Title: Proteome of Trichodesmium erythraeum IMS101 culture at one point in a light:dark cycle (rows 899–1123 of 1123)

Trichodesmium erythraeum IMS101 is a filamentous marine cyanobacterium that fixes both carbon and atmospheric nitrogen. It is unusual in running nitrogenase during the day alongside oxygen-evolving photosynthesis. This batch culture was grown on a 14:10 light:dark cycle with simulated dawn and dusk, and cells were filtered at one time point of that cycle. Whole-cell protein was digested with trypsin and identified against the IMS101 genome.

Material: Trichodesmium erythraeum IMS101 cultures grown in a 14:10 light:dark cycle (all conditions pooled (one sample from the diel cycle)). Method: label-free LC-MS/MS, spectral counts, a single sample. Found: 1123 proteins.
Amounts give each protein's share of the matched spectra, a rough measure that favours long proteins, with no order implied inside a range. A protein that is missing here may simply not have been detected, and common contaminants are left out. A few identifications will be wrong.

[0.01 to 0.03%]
gene_or_accession	protein
638105450	Tery_0090 protein of unknown function DUF323
638105456	Tery_0100 Na-Ca exchanger/integrin-beta4
638105458	Tery_0103 Pirin-like
638105460	Tery_0107 hypothetical protein
638105493	Tery_0144 chromosome partitioning protein, ParB family
638105509	Tery_0161 murI glutamate racemase (EC 5.1.1.3)
638105520	Tery_0174 GUN4-like
638105535	Tery_0188 gltX glutamate--tRNA(Gln) ligase (EC 6.1.1.24)/glutamyl-tRNA synthetase (EC 6.1.1.17)
638105547	Tery_0202 putative transcriptional regulator
638105550	Tery_0205 short-chain dehydrogenase/reductase SDR
638105578	Tery_0234 Redoxin
638105599	Tery_0258 asparaginase (EC 3.5.1.1)
638105612	Tery_0271 pentapeptide repeat
638105617	Tery_0277 Cytochrome-c oxidase
638105636	Tery_0299 ABC transporter related
638105649	Tery_0316 hypothetical protein
638105682	Tery_0355 hypothetical protein
638105696	Tery_0369 TENA/THI-4 protein
638105721	Tery_0394 msrA peptide methionine sulfoxide reductase
638105738	Tery_0416 dxr 1-deoxy-D-xylulose 5-phosphate reductoisomerase (EC 1.1.1.267)
638105744	Tery_0425 Protein splicing site
638105751	Tery_0433 protein splicing site
638105754	Tery_0436 hypothetical protein
638105775	Tery_0458 aldo/keto reductase
638105777	Tery_0460 serine/threonine protein kinase
638105793	Tery_0478 peptidase S16, lon-like
638105810	Tery_0495 UDP-N-acetylmuramoyl-tripeptide--D-alanyl-D-alanine ligase (EC 6.3.2.10)
638105855	Tery_0546 DNA polymerase I (EC 2.7.7.7)
638105883	Tery_0578 hisG ATP phosphoribosyltransferase (homohexameric) (EC 2.4.2.17)/ATP phosphoribosyltransferase regulatory subunit (EC 2.4.2.17)
638105893	Tery_0589 rnj ribonuclease J
638105902	Tery_0598 protein of unknown function DUF262
638105906	Tery_0602 ferrochelatase (EC 4.99.1.1)
638105916	Tery_0612 hypothetical protein
638105958	Tery_0659 ndhD1 NADH dehydrogenase subunit M (EC 1.6.5.3)
638105975	Tery_0678 transcriptional regulator, BolA protein family
638105976	Tery_0679 hypothetical protein
638105977	Tery_0680 HAD-superfamily hydrolase, subfamily IA, variant 3
638105996	Tery_0702 hypothetical protein
638106022	Tery_0731 queA S-adenosylmethionine--tRNA ribosyltransferase-isomerase
638106103	Tery_0828 ABC transporter related
638106112	Tery_0838 cyanobacterial porin (TC 1.B.23)
638106116	Tery_0845 TENA/THI-4 protein
638106135	Tery_0869 hypothetical protein
638106150	Tery_0888 TM2 domain containing protein+B7201
638106155	Tery_0893 Heat shock protein 70
638106163	Tery_0901 GCN5-related N-acetyltransferase
638106198	Tery_0944 aminotransferase, class I and II
638106207	Tery_0957 dTDP-glucose 4,6-dehydratase (EC 4.2.1.46)
638106211	Tery_0966 peptidase M16-like
638106222	Tery_0980 PBS lyase HEAT-like repeat
638106239	Tery_1000 ankyrin
638106254	Tery_1016 ndhO hypothetical protein
638106255	Tery_1018 thrB homoserine kinase (EC 2.7.1.39)
638106256	Tery_1019 5-oxoprolinase (ATP-hydrolyzing)
638106270	Tery_1037 cyclic nucleotide-binding protein
638106279	Tery_1046 glr4290 protein of unknown function DUF1257
638106372	Tery_1149 single-strand binding protein
638106392	Tery_1170 peptidase M23B
638106413	Tery_1195 PilT protein-like
638106485	Tery_1292 hypothetical protein
638106502	Tery_1316 hypothetical protein
638106504	Tery_1319 NUDIX hydrolase
638106520	Tery_1343 Thioesterase
638106535	Tery_1361 Methyltransferase type 11
638106605	Tery_1452 amino acid/amide ABC transporter substrate-binding protein, HAAT family (TC 3.A.1.4.-)
638106614	Tery_1461 peptidase-like
638106624	Tery_1471 purD phosphoribosylamine--glycine ligase (EC 6.3.4.13)
638106628	Tery_1476 protein of unknown function UPF0061
638106655	Tery_1506 aroK shikimate kinase (EC 2.7.1.71)
638106665	Tery_1518 TPR repeat
638106675	Tery_1531 hypothetical protein
638106691	Tery_1548 hypothetical protein
638106700	Tery_1557 transcriptional regulator, Crp/Fnr family
638106777	Tery_1640 GCN5-related N-acetyltransferase
638106779	Tery_1641 Tic22-like
638106782	Tery_1644 histidine kinase (EC 2.7.13.3)
638106871	Tery_1747 twitching motility protein
638106890	Tery_1766 hisF imidazole glycerol phosphate synthase subunit hisF (EC 4.1.3.-)
638106895	Tery_1770 nadK NAD(+) kinase
638106897	Tery_1772 Na-Ca exchanger/integrin-beta4
638106903	Tery_1779 cytochrome c oxidase, subunit II
638106909	Tery_1785 hypothetical protein
638106939	Tery_1817 fabH 3-oxoacyl-[acyl-carrier-protein] synthase III (EC 2.3.1.41)
638106953	Tery_1832 Alcohol dehydrogenase, zinc-binding
638106962	Tery_1841 peptidase C14, caspase catalytic subunit p20
638106963	Tery_1842 bioD dethiobiotin synthase (EC 6.3.3.3)
638106983	Tery_1862 ATPase associated with various cellular activities, AAA_3
638107015	Tery_1895 isoamylase
638107026	Tery_1906 Na-Ca exchanger/integrin-beta4
638107034	Tery_1913 proB glutamate 5-kinase (EC 2.7.2.11)
638107041	Tery_1920 extracellular solute-binding protein, family 5
638107091	Tery_1974 peptidase-like
638107136	Tery_2018 FAD dependent oxidoreductase
638107184	Tery_2073 Cupin 2, conserved barrel
638107189	Tery_2078 mtnA methylthioribose-1-phosphate isomerase (EC 5.3.1.23)
638107199	
638107263	Tery_2156 Methyltransferase type 12
638107290	Tery_2187 aroE shikimate dehydrogenase (EC 1.1.1.25)
638107294	Tery_2191 uracil phosphoribosyltransferase (EC 2.4.2.9)
638107298	Tery_2196 peptidase S8 and S53, subtilisin, kexin, sedolisin
638107340	Tery_2238 hypothetical protein
638107349	Tery_2247 hypothetical protein
638107382	Tery_2284 hypothetical protein
638107408	Tery_2311 anti-sigma-factor antagonist (STAS) domain protein
638107436	Tery_2343 hypothetical protein
638107477	Tery_2384 3'-nucleotidase (EC 3.1.3.6)/5'-nucleotidase (EC 3.1.3.5)/exopolyphosphatase (EC 3.6.1.11)
638107478	Tery_2387 Tetratricopeptide TPR_2
638107485	Tery_2394 hypothetical protein
638107490	Tery_2399 TM2 domain containing protein+B7201
638107497	Tery_2406 C-terminal processing peptidase-2. Serine peptidase. MEROPS family S41A
638107498	Tery_2407 molybdenum cofactor synthesis domain
638107505	Tery_2415 protein of unknown function DUF323
638107506	Tery_2416 putative endoribonuclease L-PSP
638107528	Tery_2440 glutathione S-transferase-like
638107550	Tery_2465 HAD-superfamily hydrolase, subfamily IA, variant 3
638107573	Tery_2492 methionine synthase (B12-dependent) (EC 2.1.1.13)
638107579	Tery_2498 putative signal transduction protein with Nacht domain
638107588	Tery_2508 hypothetical protein
638107604	Tery_2525 hypothetical protein
638107683	Tery_2614 Haloacid dehalogenase-like hydrolase
638107710	Tery_2641 phospholipase/Carboxylesterase
638107714	
638107747	Tery_2684 accD acetyl-CoA carboxylase carboxyltransferase subunit alpha
638107797	Tery_2737 hypothetical protein
638107802	Tery_2742 Tetratricopeptide TPR_2
638107803	Tery_2743 protein of unknown function DUF520
638107810	Tery_2751 succinyl-CoA synthetase (ADP-forming) alpha subunit (EC 6.2.1.5)
638107811	Tery_2752 transcriptional regulator, XRE family
638107814	Tery_2755 hypothetical protein
638107833	Tery_2774 peptidase M16-like
638107853	Tery_2801 purM phosphoribosylformylglycinamidine cyclo-ligase (EC 6.3.3.1)
638107925	Tery_2876 hypothetical protein
638107933	Tery_2886 hypothetical protein
638107944	Tery_2900 hypothetical protein
638107954	Tery_2910 Alcohol dehydrogenase, zinc-binding
638107983	Tery_2943 N-acetylmuramoyl-L-alanine amidase
638107986	Tery_2946 methyltransferase FkbM family
638108050	Tery_3015 single-stranded nucleic acid binding R3H
638108067	Tery_3036 GUN4-like
638108113	Tery_3098 Capsular polysaccharide biosynthesis protein-like
638108118	Tery_3105 KpsF/GutQ family protein
638108128	Tery_3115 ATPase (AAA+ superfamily)-like
638108130	Tery_3117 hypothetical protein
638108135	Tery_3123 hypothetical protein
638108144	Tery_3134 Sterol desaturase-like
638108167	Tery_3158 hypothetical protein
638108188	Tery_3181 AMP-dependent synthetase and ligase
638108189	Tery_3182 Redoxin
638108192	Tery_3185 single-strand binding protein/Primosomal replication protein n
638108207	Tery_3205 hypothetical protein
638108243	Tery_3247 CheW protein
638108264	Tery_3270 rpsN SSU ribosomal protein S14P
638108277	Tery_3283 LSU ribosomal protein L25P
638108286	
638108332	Tery_3348 pyridine nucleotide-disulphide oxidoreductase dimerisation region
638108338	Tery_3354 hypothetical protein
638108353	Tery_3368 Hydrogen:quinone oxidoreductase
638108355	Tery_3370 hypothetical protein
638108367	Tery_3383 septum site-determining protein MinD
638108380	Tery_3396 microcompartments protein
638108386	Tery_3402 nitrogen-fixing NifU-like
638108394	Tery_3411 Xaa-Pro dipeptidase
638108404	
638108413	Tery_3437 thioredoxin
638108428	Tery_3452 HAD superfamily (subfamily IA) hydrolase, TIGR01548
638108437	Tery_3461 DSH-like
638108458	Tery_3484 ftsH membrane protease FtsH catalytic subunit (EC 3.4.24.-)
638108468	Tery_3494 response regulator receiver protein
638108484	Tery_3510 serine/threonine protein kinase
638108495	Tery_3522 pentapeptide repeat
638108511	Tery_3540 pstB response regulator receiver protein/phosphate ABC transporter ATP-binding protein, PhoT family (TC 3.A.1.7.1)
638108535	Tery_3567 phospholipase/Carboxylesterase
638108543	Tery_3575 GAF sensor signal transduction histidine kinase (EC 2.7.13.3)
638108562	Tery_3603 cyclic nucleotide-binding protein
638108644	Tery_3699 purF amidophosphoribosyltransferase (EC 2.4.2.14)
638108710	Tery_3773 nitrogenase-associated protein
638108727	Tery_3792 anthranilate synthase, component I (EC 4.1.3.27)
638108779	Tery_3847 transferase hexapeptide repeat
638108780	Tery_3848 protein tyrosine phosphatase
638108832	Tery_3908 cpcS2 phycobilin lyase, CpcS-I subunit
638108855	Tery_3933 hypothetical protein
638108906	Tery_3992 short-chain dehydrogenase/reductase SDR
638108910	Tery_3995 carboxypeptidase Taq (EC:3.4.17.19). Metallo peptidase. MEROPS family M32
638108962	Tery_4058 RNA polymerase, sigma 28 subunit
638108988	Tery_4088 menB 1,4-Dihydroxy-2-naphthoyl-CoA synthase (EC 4.1.3.36)
638109036	Tery_4135 Fe-S cluster assembly protein NifU
638109040	Tery_4139 nifEN nitrogenase MoFe cofactor biosynthesis protein NifE
638109054	Tery_4153 phosphonate ABC transporter, periplasmic phosphonate-binding protein
638109057	Tery_4156 pcyA phycocyanobilin:ferredoxin oxidoreductase (EC 1.3.7.5)
638109062	Tery_4162 alpha/beta hydrolase fold
638109078	Tery_4177 pdxJ pyridoxine 5'-phosphate synthase (EC 2.6.99.2)
638109105	Tery_4208 hflX GTP-binding protein HflX (EC 3.1.5.-)
638109119	Tery_4223 response regulator receiver protein
638109172	Tery_4280 hypothetical protein
638109206	Tery_4316 OpcA protein
638109211	Tery_4322 alr4839 protein of unknown function DUF88
638109216	Tery_4328 microcompartments protein
638109236	Tery_4349 molybdopterin synthase subunit MoaD (EC 2.8.1.12)
638109241	Tery_4353 hypothetical protein
638109246	Tery_4358 cysteine desulfurase (EC 2.8.1.7)
638109275	Tery_4391 L-lysine 2,3-aminomutase (EC 5.4.3.2)
638109277	Tery_4393 peptidase S8 and S53, subtilisin, kexin, sedolisin
638109281	Tery_4397 heat shock protein DnaJ-like
638109283	Tery_4399 ABC transporter related
638109293	Tery_4409 chaperonin-like RbcX
638109326	Tery_4443 Fe-S metabolism associated SufE
638109332	Tery_4449 outer membrane transport energization protein ExbD (TC 2.C.1.1.1)
638109344	Tery_4461 5,6-dimethylbenzimidazole synthase (EC 1.14.99.40)/cob(II)yrinic acid a,c-diamide reductase (EC 1.16.8.1)
638109345	Tery_4462 ribBA 3,4-dihydroxy-2-butanone 4-phosphate synthase (EC 4.1.99.12)/GTP cyclohydrolase II (EC 3.5.4.25)
638109352	Tery_4469 Mg-protoporphyrin IX methyltransferase (EC 2.1.1.11)
638109366	Tery_4484 HEAT domain containing protein
638109368	Tery_4486 transferase hexapeptide repeat
638109385	Tery_4502 4-hydroxybenzoyl-CoA thioesterase
638109396	Tery_4514 amino acid ABC transporter substrate-binding protein, PAAT family (TC 3.A.1.3.-)
638109415	Tery_4538 deoxyribodipyrimidine photo-lyase (single-stranded DNA-specific)
638109537	Tery_4672 twitching motility protein
638109551	Tery_4690 hisC histidinol phosphate aminotransferase apoenzyme (EC 2.6.1.9)
638109570	Tery_4710 60 kDa inner membrane insertion protein
638109607	Tery_4756 inositol monophosphatase
638109707	Tery_4881 Heavy metal transport/detoxification protein
638109728	Tery_4908 proC pyrroline-5-carboxylate reductase (EC 1.5.1.2)
638109834	Tery_5025 hypothetical protein
638109844	Tery_5036 Tetratricopeptide TPR_2
638109856	Tery_5051 15,16-dihydrobiliverdin:ferredoxin oxidoreductase (EC 1.3.7.2)
638109869	Tery_5068 sigA RNA polymerase, sigma 28 subunit, SigD/FliA/WhiG